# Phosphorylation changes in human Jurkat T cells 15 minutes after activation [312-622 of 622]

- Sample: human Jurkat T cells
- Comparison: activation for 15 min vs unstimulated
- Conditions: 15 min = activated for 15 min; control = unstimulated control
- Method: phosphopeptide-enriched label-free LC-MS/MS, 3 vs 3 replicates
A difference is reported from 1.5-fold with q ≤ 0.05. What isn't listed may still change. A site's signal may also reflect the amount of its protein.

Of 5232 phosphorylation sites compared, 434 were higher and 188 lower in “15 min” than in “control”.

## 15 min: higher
symbol	residue	accession	protein_name	fold_change	consistent_replicates	q
EIF5B	S113	O60841	Eukaryotic translation initiation factor 5B	3.1-fold	3/3	0.002
VAPA	S214	Q9P0L0	Vesicle-associated membrane protein-associated protein A	3.1-fold	3/3	0.005
SF3B1	S129	O75533	Splicing factor 3B subunit 1	3.1-fold	2/2	0.004
ZC3HC1	S370	Q86WB0	Zinc finger C3HC-type protein 1	3.1-fold	3/3	0.002
TASOR	S673	Q9UK61	Protein TASOR	3.1-fold	2/2	0.004
ATRX	S84	P46100	Transcriptional regulator ATRX	3-fold	3/3	0.004
ZNF280C	S80	Q8ND82	Zinc finger protein 280C	3-fold	3/3	0.002
SMG6	T479	Q86US8	Telomerase-binding protein EST1A	3-fold	3/3	0.02
TOM1	S462	O60784	Target of Myb1 membrane trafficking protein	3-fold	2/2	0.01
MCM2	S13	P49736	DNA replication licensing factor MCM2	3-fold	3/3	0.002
AHDC1	S1399	Q5TGY3	Transcription factor Gibbin	3-fold	3/3	0.03
MKI67	S1131	P46013	Proliferation marker protein Ki-67	2.9-fold	3/3	0.002
KIF18B	S662	Q86Y91	Kinesin-like protein KIF18B	2.9-fold	3/3	0.008
MAP4	S280	P27816	Microtubule-associated protein 4	2.9-fold	3/3	0.006
MAP1A	S526 and/or S527	P78559	Microtubule-associated protein 1A	2.9-fold	3/3	0.004
NUMA1	S271	Q14980	Nuclear mitotic apparatus protein 1	2.9-fold	3/3	0.003
ADD1	S12	P35611	Alpha-adducin	2.9-fold	3/3	0.01
ATXN2L	S111	Q8WWM7	Ataxin-2-like protein	2.9-fold	3/3	0.004
GIGYF2	S30	Q6Y7W6	GRB10-interacting GYF protein 2	2.9-fold	3/3	0.003
EEF1D	S133	P29692	Elongation factor 1-delta	2.8-fold	3/3	0.005
MDC1	S1775	Q14676	Mediator of DNA damage checkpoint protein 1	2.8-fold	3/3	0.01
MTA1	S522	Q13330	Metastasis-associated protein MTA1	2.8-fold	3/3	0.001
USP14	S143	P54578	Ubiquitin carboxyl-terminal hydrolase 14	2.8-fold	3/3	0.003
BTRC	S127	Q9Y297	F-box/WD repeat-containing protein 1A	2.8-fold	3/3	0.02
SAC3D1	S402	A6NKF1	SAC3 domain-containing protein 1	2.8-fold	3/3	0.02
PER1	S815	O15534	Period circadian protein homolog 1	2.8-fold	3/3	0.006
PLCB3	S537	Q01970	1-phosphatidylinositol 4,5-bisphosphate phosphodiesterase beta-3	2.8-fold	3/3	0.01
STK26	S4	Q9P289	Serine/threonine-protein kinase 26	2.8-fold	2/2	0.02
KNL1	S1076	Q8NG31	Outer kinetochore KNL1 complex subunit KNL1	2.8-fold	3/3	0.007
BABAM1	S8	Q9NWV8	BRISC and BRCA1-A complex member 1	2.8-fold	2/2	0.01
PTPN7	S143	P35236	Tyrosine-protein phosphatase non-receptor type 7	2.8-fold	3/3	0.01
TRRAP	S2051	Q9Y4A5	Transformation/transcription domain-associated protein	2.8-fold	3/3	0.007
PTPN7	T66	P35236	Tyrosine-protein phosphatase non-receptor type 7	2.8-fold	3/3	0.006
POLD3	S307	Q15054	DNA polymerase delta subunit 3	2.7-fold	3/3	0.003
DEF6	S590	Q9H4E7	Differentially expressed in FDCP 6 homolog	2.7-fold	3/3	0.003
HCLS1	S275	P14317	Hematopoietic lineage cell-specific protein	2.7-fold	3/3	0.01
SRRM2	S1124	Q9UQ35	Serine/arginine repetitive matrix protein 2	2.7-fold	3/3	0.002
SMARCC1	S357	Q92922	SWI/SNF complex subunit SMARCC1	2.7-fold	3/3	0.008
ZYX	S344	Q15942	Zyxin	2.7-fold	3/3	0.002
SEC16A	S1327	O15027	Protein transport protein Sec16A	2.7-fold	2/2	0.02
MLH1	S477	P40692	DNA mismatch repair protein Mlh1	2.7-fold	2/2	0.03
SUN2	S12	Q9UH99	SUN domain-containing protein 2	2.7-fold	3/3	0.02
RPRD2	S614	Q5VT52	Regulation of nuclear pre-mRNA domain-containing protein 2	2.6-fold	3/3	0.01
RAD23B	S160	P54727	UV excision repair protein RAD23 homolog B	2.6-fold	3/3	0.006
EIF2B5	S544	Q13144	Translation initiation factor eIF2B subunit epsilon	2.6-fold	3/3	0.02
JUND	S100	P17535	Transcription factor JunD	2.6-fold	3/3	0.007
WDR70	S638	Q9NW82	WD repeat-containing protein 70	2.6-fold	3/3	0.002
CD5	S439	P06127	T-cell surface glycoprotein CD5	2.6-fold	3/3	0.01
ADGRE5	S831	P48960	Adhesion G protein-coupled receptor E5	2.6-fold	3/3	0.01
KDM3B	S798	Q7LBC6	Lysine-specific demethylase 3B	2.6-fold	3/3	0.003
ESYT2	T753	A0FGR8	Extended synaptotagmin-2	2.6-fold	3/3	0.04
RCSD1	S284	Q6JBY9	CapZ-interacting protein	2.5-fold	3/3	0.05
RCSD1	S83	Q6JBY9	CapZ-interacting protein	2.5-fold	3/3	0.009
NIBAN2	S696	Q96TA1	Protein Niban 2	2.5-fold	3/3	0.009
CASP2	S157	P42575	Caspase-2	2.5-fold	2/2	0.03
TPD52L2	S12	O43399	Tumor protein D54	2.5-fold	3/3	0.05
ARHGEF7	S518	Q14155	Rho guanine nucleotide exchange factor 7	2.5-fold	3/3	0.002
STMN1	S16	P16949	Stathmin	2.5-fold	3/3	0.001
LYAR	S276	Q9NX58	Cell growth-regulating nucleolar protein	2.5-fold	3/3	0.03
MAP1A	S1600	P78559	Microtubule-associated protein 1A	2.5-fold	3/3	0.02
SEPTIN6	S388	Q14141	Septin-6	2.5-fold	3/3	0.03
CENPF	S3079	P49454	Centromere protein F	2.5-fold	3/3	0.003
ILKAP	S13	Q9H0C8	Integrin-linked kinase-associated serine/threonine phosphatase 2C	2.5-fold	3/3	0.006
MAP1A	S1172	P78559	Microtubule-associated protein 1A	2.5-fold	3/3	0.002
OSBP	S190 and/or S193	P22059	Oxysterol-binding protein 1	2.5-fold	3/3	0.002
DNM1L	S616	O00429	Dynamin-1-like protein	2.5-fold	3/3	0.01
NOL8	T888 and/or S890	Q76FK4	Nucleolar protein 8	2.5-fold	3/3	0.002
C2orf49	S193	Q9BVC5	Ashwin	2.5-fold	3/3	0.002
CXXC1	S263 and/or S264 and/or T265	Q9P0U4	CXXC-type zinc finger protein 1	2.4-fold	3/3	0.03
EPB41	S151 and/or S152	P11171	Protein 4.1	2.4-fold	2/2	0.03
FN1	S2475	P02751	Fibronectin	2.4-fold	3/3	0.003
RBM34	S14	P42696	RNA-binding protein 34	2.4-fold	3/3	0.003
DYNC1H1	S4368	Q14204	Cytoplasmic dynein 1 heavy chain 1	2.4-fold	3/3	0.01
SPN	S336	P16150	Leukosialin	2.4-fold	3/3	0.003
HSPA8	S511	P11142	Heat shock cognate 71 kDa protein	2.4-fold	2/2	0.02
SRRM2	S1404	Q9UQ35	Serine/arginine repetitive matrix protein 2	2.4-fold	2/2	0.01
TOR1AIP1	S154	Q5JTV8	Torsin-1A-interacting protein 1	2.4-fold	3/3	0.01
REPS1	S562	Q96D71	RalBP1-associated Eps domain-containing protein 1	2.4-fold	3/3	0.005
SLC20A1	S277	Q8WUM9	Sodium-dependent phosphate transporter 1	2.4-fold	2/2	0.02
MYO9B	S1972	Q13459	Unconventional myosin-IXb	2.4-fold	3/3	0.02
ZC3H11A	T762	O75152	Zinc finger CCCH domain-containing protein 11A	2.4-fold	3/3	0.03
EIF4G1	S1231	Q04637	Eukaryotic translation initiation factor 4 gamma 1	2.4-fold	3/3	0.003
HNRNPA3	S14	P51991	Heterogeneous nuclear ribonucleoprotein A3	2.4-fold	3/3	0.003
JMJD1C	S317	Q15652	Probable JmjC domain-containing histone demethylation protein 2C	2.4-fold	3/3	0.006
ARFIP1	S132	P53367	Arfaptin-1	2.4-fold	3/3	0.007
SRRM2	S1179	Q9UQ35	Serine/arginine repetitive matrix protein 2	2.4-fold	3/3	0.004
TOR1AIP1	S143	Q5JTV8	Torsin-1A-interacting protein 1	2.4-fold	3/3	0.005
EPN1	S454	Q9Y6I3	Epsin-1	2.4-fold	3/3	0.03
RRP1B	S731	Q14684	Ribosomal RNA processing protein 1 homolog B	2.4-fold	2/2	0.01
ZC3HC1	S410	Q86WB0	Zinc finger C3HC-type protein 1	2.3-fold	3/3	0.02
SRSF7	S192	Q16629	Serine/arginine-rich splicing factor 7	2.3-fold	3/3	0.02
PRIMPOL	S255	Q96LW4	DNA-directed primase/polymerase protein	2.3-fold	3/3	0.006
TOP2A	S1525	P11388	DNA topoisomerase 2-alpha	2.3-fold	3/3	0.002
MAP1A	S2019	P78559	Microtubule-associated protein 1A	2.3-fold	3/3	0.002
SAMSN1	S90	Q9NSI8	SAM domain-containing protein SAMSN-1	2.3-fold	3/3	0.003
THRAP3	S377	Q9Y2W1	Thyroid hormone receptor-associated protein 3	2.3-fold	3/3	0.005
NAB2	S159	Q15742	NGFI-A-binding protein 2	2.3-fold	3/3	0.04
NUP107	S86	P57740	Nuclear pore complex protein Nup107	2.3-fold	3/3	0.04
DYNC1LI1	S516	Q9Y6G9	Cytoplasmic dynein 1 light intermediate chain 1	2.3-fold	3/3	0.004
HIRIP3	S530	Q9BW71	HIRA-interacting protein 3	2.3-fold	3/3	0.009
ABL2	S936	P42684	Tyrosine-protein kinase ABL2	2.3-fold	2/2	0.02
NUP153	S334	P49790	Nuclear pore complex protein Nup153	2.3-fold	3/3	0.03
PDHA1	S232	P08559	Pyruvate dehydrogenase E1 component subunit alpha, somatic form, mitochondrial	2.3-fold	3/3	0.03
TOP2B	S1550	Q02880	DNA topoisomerase 2-beta	2.3-fold	3/3	0.02
SENP1	S157	Q9P0U3	Sentrin-specific protease 1	2.3-fold	3/3	0.003
SENP3	S169	Q9H4L4	Sentrin-specific protease 3	2.3-fold	3/3	0.04
SRRM1	S675	Q8IYB3	Serine/arginine repetitive matrix protein 1	2.3-fold	3/3	0.03
SEC16A	S1964	O15027	Protein transport protein Sec16A	2.3-fold	2/2	0.02
ZC3HC1	S344	Q86WB0	Zinc finger C3HC-type protein 1	2.2-fold	3/3	0.002
DIDO1	S1456	Q9BTC0	Death-inducer obliterator 1	2.2-fold	3/3	0.004
SRRM2	S2132	Q9UQ35	Serine/arginine repetitive matrix protein 2	2.2-fold	3/3	0.004
SPEN	S1268	Q96T58	Msx2-interacting protein	2.2-fold	3/3	0.02
TMSB4X	S2	P62328	Thymosin beta-4	2.2-fold	3/3	0.01
CDCA5	S75	Q96FF9	Sororin	2.2-fold	3/3	0.03
RCSD1	S268	Q6JBY9	CapZ-interacting protein	2.2-fold	3/3	0.006
NUP214	S433	P35658	Nuclear pore complex protein Nup214	2.2-fold	3/3	0.02
ACIN1	S400	Q9UKV3	Apoptotic chromatin condensation inducer in the nucleus	2.2-fold	3/3	0.03
DNMT1	S143	P26358	DNA (cytosine-5)-methyltransferase 1	2.2-fold	2/2	0.009
MPHOSPH8	S392	Q99549	M-phase phosphoprotein 8	2.2-fold	2/2	0.02
PPP1R12A	S507	O14974	Protein phosphatase 1 regulatory subunit 12A	2.2-fold	2/2	0.02
IWS1	S377	Q96ST2	Protein IWS1 homolog	2.2-fold	3/3	0.01
LCP1	S257	P13796	Plastin-2	2.2-fold	3/3	0.003
TPR	S2155	P12270	Nucleoprotein TPR	2.2-fold	3/3	0.007
SERBP1	S234	Q8NC51	SERPINE1 mRNA-binding protein 1	2.2-fold	3/3	0.02
ARHGEF2	S174	Q92974	Rho guanine nucleotide exchange factor 2	2.2-fold	3/3	0.007
ABI1	S183	Q8IZP0	Abl interactor 1	2.2-fold	3/3	0.02
RP2	S28	O75695	Protein XRP2	2.2-fold	3/3	0.003
RNH1	S2	P13489	Ribonuclease inhibitor	2.2-fold	3/3	0.02
C2orf49	S189	Q9BVC5	Ashwin	2.2-fold	3/3	0.003
BAG3	S377	O95817	BAG family molecular chaperone regulator 3	2.2-fold	3/3	0.01
RANBP1	S60	P43487	Ran-specific GTPase-activating protein	2.2-fold	3/3	0.03
NUP98	S623	P52948	Nuclear pore complex protein Nup98-Nup96	2.1-fold	3/3	0.002
ZFR	S1054	Q96KR1	Zinc finger RNA-binding protein	2.1-fold	3/3	0.003
CIC	S1405	Q96RK0	Protein capicua homolog	2.1-fold	3/3	0.01
GIT1	S592	Q9Y2X7	ARF GTPase-activating protein GIT1	2.1-fold	3/3	0.01
GIT1	S596	Q9Y2X7	ARF GTPase-activating protein GIT1	2.1-fold	3/3	0.007
CAMSAP1	S1080	Q5T5Y3	Calmodulin-regulated spectrin-associated protein 1	2.1-fold	3/3	0.006
TTC28	S2224	Q96AY4	Tetratricopeptide repeat protein 28	2.1-fold	3/3	0.02
MCM6	S13	Q14566	DNA replication licensing factor MCM6	2.1-fold	3/3	0.02
ZC3HC1	S354	Q86WB0	Zinc finger C3HC-type protein 1	2.1-fold	3/3	0.006
FGD3	S547	Q5JSP0	FYVE, RhoGEF and PH domain-containing protein 3	2.1-fold	3/3	0.01
KIF18B	S404	Q86Y91	Kinesin-like protein KIF18B	2.1-fold	2/2	0.02
CCDC86	S110	Q9H6F5	Coiled-coil domain-containing protein 86	2.1-fold	3/3	0.03
NOLC1	S698	Q14978	Nucleolar and coiled-body phosphoprotein 1	2.1-fold	3/3	0.009
JMJD1C	S320	Q15652	Probable JmjC domain-containing histone demethylation protein 2C	2.1-fold	3/3	0.03
NUFIP2	S629	Q7Z417	FMR1-interacting protein NUFIP2	2-fold	3/3	0.004
PDCD4	S457	Q53EL6	Programmed cell death protein 4	2-fold	3/3	0.02
CEP55	S425	Q53EZ4	Centrosomal protein of 55 kDa	2-fold	3/3	0.01
SRRM2	T2738 and/or S2740	Q9UQ35	Serine/arginine repetitive matrix protein 2	2-fold	3/3	0.05
BCOR	S1166	Q6W2J9	BCL-6 corepressor	2-fold	3/3	0.02
PHRF1	S1371	Q9P1Y6	PHD and RING finger domain-containing protein 1	2-fold	3/3	0.03
TOMM22	S15	Q9NS69	Mitochondrial import receptor subunit TOM22 homolog	2-fold	3/3	0.003
RPS6	S235	P62753	Small ribosomal subunit protein eS6	2-fold	3/3	0.01
RCSD1	S267	Q6JBY9	CapZ-interacting protein	2-fold	3/3	0.006
SENP3	S232	Q9H4L4	Sentrin-specific protease 3	2-fold	2/2	0.04
WNK1	S2032	Q9H4A3	Serine/threonine-protein kinase WNK1	2-fold	3/3	0.02
RB1	T821	P06400	Retinoblastoma-associated protein	2-fold	3/3	0.006
INCENP	S263	Q9NQS7	Inner centromere protein	2-fold	3/3	0.03
PRPSAP2	S227	O60256	Phosphoribosyl pyrophosphate synthase-associated protein 2	2-fold	3/3	0.04
GLYR1	S130	Q49A26	Cytokine-like nuclear factor N-PAC	2-fold	3/3	0.005
AHCTF1	S1142	Q8WYP5	Protein ELYS	2-fold	3/3	0.007
DBN1	T267	Q16643	Drebrin	2-fold	3/3	0.01
BCL11B	T260	Q9C0K0	B-cell lymphoma/leukemia 11B	2-fold	3/3	0.007
BCL11A	T208	Q9H165	BCL11 transcription factor A	2-fold	3/3	0.02
DTL	S557	Q9NZJ0	Denticleless protein homolog	2-fold	3/3	0.007
SEMA4D	S788	Q92854	Semaphorin-4D	2-fold	2/2	0.03
FAM169A	S449	Q9Y6X4	Soluble lamin-associated protein of 75 kDa	2-fold	2/2	0.05
HNRNPF	S104	P52597	Heterogeneous nuclear ribonucleoprotein F	2-fold	3/3	0.04
PPP1R10	S313	Q96QC0	Serine/threonine-protein phosphatase 1 regulatory subunit 10	2-fold	3/3	0.005
ARK2N	S67	Q96B23	Protein ARK2N	2-fold	3/3	0.02
NUP210	T1844	Q8TEM1	Nuclear pore membrane glycoprotein 210	2-fold	3/3	0.04
RCHY1	S257	Q96PM5	RING finger and CHY zinc finger domain-containing protein 1	2-fold	3/3	0.008
SFMBT1	S765 and/or S767 and/or S775	Q9UHJ3	Scm-like with four MBT domains protein 1	1.9-fold	3/3	0.01
PRAG1	S745	Q86YV5	Inactive tyrosine-protein kinase PRAG1	1.9-fold	3/3	0.02
SEMA4D	S833	Q92854	Semaphorin-4D	1.9-fold	3/3	0.02
SRRM2	S1935	Q9UQ35	Serine/arginine repetitive matrix protein 2	1.9-fold	3/3	0.007
RASAL3	S18	Q86YV0	RAS protein activator like-3	1.9-fold	2/2	0.02
SON	S2009	P18583	Protein SON	1.9-fold	3/3	0.003
ACLY	S481	P53396	ATP-citrate synthase	1.9-fold	3/3	0.02
MYCBP2	S3505	O75592	E3 ubiquitin-protein ligase MYCBP2	1.9-fold	3/3	0.02
SART1	S448	O43290	U4/U6.U5 tri-snRNP-associated protein 1	1.9-fold	3/3	0.004
RAVER1	T463	Q8IY67	Ribonucleoprotein PTB-binding 1	1.9-fold	3/3	0.02
PHRF1	S814	Q9P1Y6	PHD and RING finger domain-containing protein 1	1.9-fold	3/3	0.006
MDC1	S485	Q14676	Mediator of DNA damage checkpoint protein 1	1.9-fold	3/3	0.007
TRRAP	S2077	Q9Y4A5	Transformation/transcription domain-associated protein	1.9-fold	3/3	0.01
GBF1	S1774	Q92538	Golgi-specific brefeldin A-resistance guanine nucleotide exchange factor 1	1.9-fold	3/3	0.03
EIF4H	S21	Q15056	Eukaryotic translation initiation factor 4H	1.9-fold	3/3	0.03
BCL11A	S201	Q9H165	BCL11 transcription factor A	1.9-fold	3/3	0.05
IWS1	S93 and/or S95	Q96ST2	Protein IWS1 homolog	1.9-fold	3/3	0.03
PCM1	S1765	Q15154	Pericentriolar material 1 protein	1.9-fold	2/2	0.03
ARK2N	S66	Q96B23	Protein ARK2N	1.9-fold	3/3	0.01
SCRIB	S1448	Q14160	Protein scribble homolog	1.9-fold	3/3	0.03
DDX3X	S90	O00571	ATP-dependent RNA helicase DDX3X	1.9-fold	3/3	0.02
TCF20	S1322	Q9UGU0	Transcription factor 20	1.9-fold	3/3	0.02
STIM1	S575	Q13586	Stromal interaction molecule 1	1.9-fold	3/3	0.01
SRSF11	S207	Q05519	Serine/arginine-rich splicing factor 11	1.9-fold	3/3	0.02
ATXN2L	S335	Q8WWM7	Ataxin-2-like protein	1.9-fold	3/3	0.02
ZMYND8	S547	Q9ULU4	MYND-type zinc finger-containing chromatin reader ZMYND8	1.8-fold	3/3	0.009
RRP1B	S732	Q14684	Ribosomal RNA processing protein 1 homolog B	1.8-fold	2/2	0.02
WASHC2A	S352	Q641Q2	WASH complex subunit 2A	1.8-fold	3/3	0.05
SKA3	S155	Q8IX90	Spindle and kinetochore-associated protein 3	1.8-fold	3/3	0.005
TMX1	S270	Q9H3N1	Thioredoxin-related transmembrane protein 1	1.8-fold	3/3	0.01
KNL1	S60	Q8NG31	Outer kinetochore KNL1 complex subunit KNL1	1.8-fold	3/3	0.01
CTIF	S299	O43310	CBP80/20-dependent translation initiation factor	1.8-fold	2/2	0.04
SNTB2	S393	Q13425	Beta-2-syntrophin	1.8-fold	3/3	0.03
DOCK2	S1685	Q92608	Dedicator of cytokinesis protein 2	1.8-fold	3/3	0.005
NFIL3	S301	Q16649	Nuclear factor interleukin-3-regulated protein	1.8-fold	3/3	0.02
THRAP3	S939	Q9Y2W1	Thyroid hormone receptor-associated protein 3	1.8-fold	3/3	0.006
SON	S2011	P18583	Protein SON	1.8-fold	3/3	0.005
STAU2	S440	Q9NUL3	Double-stranded RNA-binding protein Staufen homolog 2	1.8-fold	3/3	0.02
PEA15	S116	Q15121	Astrocytic phosphoprotein PEA-15	1.8-fold	3/3	0.008
SON	S2013	P18583	Protein SON	1.8-fold	3/3	0.005
AKAP11	S433	Q9UKA4	A-kinase anchor protein 11	1.8-fold	2/2	0.04
SLC9A1	S703	P19634	Sodium/hydrogen exchanger 1	1.8-fold	3/3	0.01
CIC	S2311	Q96RK0	Protein capicua homolog	1.8-fold	3/3	0.04
ABLIM1	S587	O14639	Actin-binding LIM protein 1	1.8-fold	3/3	0.009
POC5	S105	Q8NA72	Centrosomal protein POC5	1.8-fold	3/3	0.01
AHDC1	S1403	Q5TGY3	Transcription factor Gibbin	1.8-fold	3/3	0.02
PPP1R18	S224	Q6NYC8	Phostensin	1.8-fold	3/3	0.03
PDS5B	S1257	Q9NTI5	Sister chromatid cohesion protein PDS5 homolog B	1.8-fold	3/3	0.01
SVIL	S245	O95425	Supervillin	1.8-fold	3/3	0.009
TTF1	S487	Q15361	Transcription termination factor 1	1.8-fold	3/3	0.03
DDX17	S599	Q92841	Probable ATP-dependent RNA helicase DDX17	1.8-fold	3/3	0.03
CTTN	S418	Q14247	Src substrate cortactin	1.8-fold	3/3	0.02
NOP2	S58	P46087	28S rRNA (cytosine(4447)-C(5))-methyltransferase	1.8-fold	3/3	0.02
THOC2	S1393	Q8NI27	THO complex subunit 2	1.8-fold	3/3	0.01
NUP98	S1028	P52948	Nuclear pore complex protein Nup98-Nup96	1.7-fold	3/3	0.02
EPS15L1	S241	Q9UBC2	Epidermal growth factor receptor substrate 15-like 1	1.7-fold	2/2	0.02
SAMD1	S161	Q6SPF0	Sterile alpha motif domain-containing protein 1	1.7-fold	3/3	0.02
BCL11B	S678	Q9C0K0	B-cell lymphoma/leukemia 11B	1.7-fold	3/3	0.007
IRF2BPL	S657	Q9H1B7	Probable E3 ubiquitin-protein ligase IRF2BPL	1.7-fold	3/3	0.02
TNKS1BP1	S836	Q9C0C2	182 kDa tankyrase-1-binding protein	1.7-fold	3/3	0.03
SPDL1	S555	Q96EA4	Protein Spindly	1.7-fold	3/3	0.03
SUB1	S17	P53999	Activated RNA polymerase II transcriptional coactivator p15	1.7-fold	3/3	0.02
SEC22B	S137	O75396	Vesicle-trafficking protein SEC22b	1.7-fold	3/3	0.03
PALM2AKAP2	S383	Q9Y2D5	PALM2-AKAP2 fusion protein	1.7-fold	3/3	0.03
EPS15	S814	P42566	Epidermal growth factor receptor substrate 15	1.7-fold	3/3	0.03
FYN	S21	P06241	Tyrosine-protein kinase Fyn	1.7-fold	3/3	0.03
NUP155	S992	O75694	Nuclear pore complex protein Nup155	1.7-fold	3/3	0.01
BCL11B	S497	Q9C0K0	B-cell lymphoma/leukemia 11B	1.7-fold	3/3	0.05
MAVS	S222	Q7Z434	Mitochondrial antiviral-signaling protein	1.7-fold	3/3	0.01
TTF1	S478 and/or S481	Q15361	Transcription termination factor 1	1.7-fold	3/3	0.03
GRAP2	T262	O75791	GRB2-related adapter protein 2	1.7-fold	3/3	0.03
DENND4C	S1325	Q5VZ89	DENN domain-containing protein 4C	1.7-fold	3/3	0.03
SUV39H2	S388	Q9H5I1	Histone-lysine N-methyltransferase SUV39H2	1.7-fold	3/3	0.04
ANAPC1	S688	Q9H1A4	Anaphase-promoting complex subunit 1	1.7-fold	3/3	0.008
LIMA1	S490	Q9UHB6	LIM domain and actin-binding protein 1	1.7-fold	3/3	0.04
ESF1	S198	Q9H501	ESF1 homolog	1.7-fold	3/3	0.01
ZC3HC1	S335	Q86WB0	Zinc finger C3HC-type protein 1	1.7-fold	3/3	0.02
ZC3H11A	S758	O75152	Zinc finger CCCH domain-containing protein 11A	1.7-fold	3/3	0.02
ZBTB21	S714	Q9ULJ3	Zinc finger and BTB domain-containing protein 21	1.6-fold	3/3	0.01
MED24	S862	O75448	Mediator of RNA polymerase II transcription subunit 24	1.6-fold	3/3	0.02
SNIP1	S52	Q8TAD8	Smad nuclear-interacting protein 1	1.6-fold	3/3	0.04
ESF1	S153	Q9H501	ESF1 homolog	1.6-fold	3/3	0.02
MDC1	S299	Q14676	Mediator of DNA damage checkpoint protein 1	1.6-fold	3/3	0.05
CBX3	S176	Q13185	Chromobox protein homolog 3	1.6-fold	3/3	0.01
RBM14	S618	Q96PK6	RNA-binding protein 14	1.6-fold	3/3	0.02
GIGYF2	S26	Q6Y7W6	GRB10-interacting GYF protein 2	1.6-fold	3/3	0.01
NPM1	S254	P06748	Nucleophosmin	1.6-fold	3/3	0.02
TXLNA	S515	P40222	Alpha-taxilin	1.6-fold	3/3	0.04
SUN2	T107 and/or S112 and/or S113	Q9UH99	SUN domain-containing protein 2	1.6-fold	3/3	0.01
RPS6	S240	P62753	Small ribosomal subunit protein eS6	1.6-fold	3/3	0.02
RPS6	S236	P62753	Small ribosomal subunit protein eS6	1.6-fold	3/3	0.02
ARHGEF2	S645	Q92974	Rho guanine nucleotide exchange factor 2	1.6-fold	3/3	0.02
TAOK3	S324	Q9H2K8	Serine/threonine-protein kinase TAO3	1.6-fold	3/3	0.03
PIAS1	S503	O75925	E3 SUMO-protein ligase PIAS1	1.6-fold	3/3	0.02
ARHGAP15	S43	Q53QZ3	Rho GTPase-activating protein 15	1.6-fold	3/3	0.04
BIN2	S259	Q9UBW5	Bridging integrator 2	1.6-fold	3/3	0.04
ARID1A	S702	O14497	AT-rich interactive domain-containing protein 1A	1.6-fold	3/3	0.03
AKAP10	S187	O43572	A-kinase anchor protein 10, mitochondrial	1.5-fold	3/3	0.03
MGA	S449	Q8IWI9	MAX gene-associated protein	1.5-fold	3/3	0.04
CAMKK2	S100	Q96RR4	Calcium/calmodulin-dependent protein kinase kinase 2	1.5-fold	3/3	0.04
AATF	S320 and/or S321	Q9NY61	Protein AATF	1.5-fold	3/3	0.02
FAM169A	S636	Q9Y6X4	Soluble lamin-associated protein of 75 kDa	1.5-fold	3/3	0.03
UTP20	T1741	O75691	Small subunit processome component 20 homolog	1.5-fold	3/3	0.04
ARHGEF1	S863	Q92888	Rho guanine nucleotide exchange factor 1	1.5-fold	3/3	0.02
CENPB	S156	P07199	Major centromere autoantigen B	1.5-fold	3/3	0.03
CHD4	T517	Q14839	Chromodomain-helicase-DNA-binding protein 4	1.5-fold	2/2	0.05

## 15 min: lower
symbol	site	accession	description	fold_change	consistent_replicates	q
MAP4	S1073	P27816	Microtubule-associated protein 4	1.6-fold	3/3	0.01
TCOF1	S906	Q13428	Treacle protein	1.6-fold	3/3	0.03
HSP90AB1	S226	P08238	Heat shock protein HSP 90-beta	1.6-fold	3/3	0.02
PPP1R7	S24	Q15435	Protein phosphatase 1 regulatory subunit 7	1.6-fold	3/3	0.01
FNTA	S373	P49354	Protein farnesyltransferase/geranylgeranyltransferase type-1 subunit alpha	1.6-fold	3/3	0.03
CEP170	S356 and/or S359	Q5SW79	Centrosomal protein of 170 kDa	1.6-fold	3/3	0.02
ISL2	S157	Q96A47	Insulin gene enhancer protein ISL-2	1.6-fold	3/3	0.05
RPS6KB1	S447	P23443	Ribosomal protein S6 kinase beta-1	1.6-fold	3/3	0.01
GIMAP5	S17	Q96F15	GTPase IMAP family member 5	1.6-fold	3/3	0.04
AKAP11	S444	Q9UKA4	A-kinase anchor protein 11	1.6-fold	3/3	0.05
CCNL2	S330	Q96S94	Cyclin-L2	1.6-fold	3/3	0.03
UBA1	S4	P22314	Ubiquitin-like modifier-activating enzyme 1	1.6-fold	3/3	0.04
CDK1	T14	P06493	Cyclin-dependent kinase 1	1.6-fold	3/3	0.01
RASGRP2	S576	Q7LDG7	RAS guanyl-releasing protein 2	1.5-fold	3/3	0.02
AAK1	S637	Q2M2I8	AP2-associated protein kinase 1	1.5-fold	3/3	0.02
UPF1	S1127	Q92900	Regulator of nonsense transcripts 1	1.5-fold	3/3	0.05
CASP7	S16	P55210	Caspase-7	1.5-fold	3/3	0.02
ARHGAP27	S632	Q6ZUM4	Rho GTPase-activating protein 27	1.5-fold	3/3	0.05
NOLC1	T607	Q14978	Nucleolar and coiled-body phosphoprotein 1	1.5-fold	3/3	0.02
NOLC1	T610	Q14978	Nucleolar and coiled-body phosphoprotein 1	1.5-fold	3/3	0.02
LASP1	T104	Q14847	LIM and SH3 domain protein 1	1.5-fold	3/3	0.04
KLC4	S590	Q9NSK0	Kinesin light chain 4	1.5-fold	3/3	0.02
MAP1A	S2629	P78559	Microtubule-associated protein 1A	1.5-fold	3/3	0.03
H1-3	T18	P16402	Histone H1.3	1.5-fold	3/3	0.02
BIN2	S357	Q9UBW5	Bridging integrator 2	1.5-fold	3/3	0.05
EPB41	S92	P11171	Protein 4.1	1.5-fold	3/3	0.04
DPYSL2	T509	Q16555	Dihydropyrimidinase-related protein 2	1.5-fold	3/3	0.02
WDR20	S491	Q8TBZ3	WD repeat-containing protein 20	1.5-fold	3/3	0.02
EXOC4	S226	Q96A65	Exocyst complex component 4	1.5-fold	3/3	0.03
CDCA3	S94	Q99618	Cell division cycle-associated protein 3	1.5-fold	3/3	0.04
EPB41	S712	P11171	Protein 4.1	1.5-fold	3/3	0.03
PAICS	S27	P22234	Bifunctional phosphoribosylaminoimidazole carboxylase/phosphoribosylaminoimidazole succinocarboxamide synthetase	1.5-fold	3/3	0.04
DOCK10	S1289	Q96BY6	Dedicator of cytokinesis protein 10	1.5-fold	3/3	0.04